ABRA (Actin-binding Rho-activating protein), Sus scrofa

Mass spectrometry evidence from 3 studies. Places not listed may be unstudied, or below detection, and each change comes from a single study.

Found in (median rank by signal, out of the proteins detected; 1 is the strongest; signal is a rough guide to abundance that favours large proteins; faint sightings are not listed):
fermented sausage (Sus scrofa with Lactococcus lactis) — no. 1300 of 1900 (1 study)
longissimus dorsi muscle — no. 3500 of 5100 (1 study)

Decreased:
Duchenne muscular dystrophy model (DMD exon 52 deletion) vs wild type, in skeletal muscle (tibialis cranialis) of 3.5-month-old pigs: 2.2x (n=3)